Title: RHTO_08062, Dihydroxy-acid dehydratase, Rhodotorula toruloides

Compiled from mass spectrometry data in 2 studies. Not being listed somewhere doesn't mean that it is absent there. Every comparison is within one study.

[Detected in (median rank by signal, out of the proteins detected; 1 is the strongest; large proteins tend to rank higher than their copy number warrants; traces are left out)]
* cultured cells	#1700 of 3100 (1 study)

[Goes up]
* xylose vs glucose as sole carbon source — Rhodotorula toruloides CBS 14 cells grown in batch bioreactor cultures under nitrogen limitation — 2.6-fold (n=3)
* 120 h stationary phase vs 48 h exponential phase — Rhodotorula toruloides cells grown on xylose in batch bioreactors — 1.5-fold (n=3)
* 168 h late stationary phase vs 48 h exponential phase — Rhodotorula toruloides cells grown on xylose in batch bioreactors — 1.6-fold (n=3)

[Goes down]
* adapted strain with 20 mmol/L H2O2 (171 h) vs parental strain without H2O2 (168 h), both in late stationary phase — Rhodotorula toruloides cells grown on xylose in batch bioreactors — 2-fold (n=3)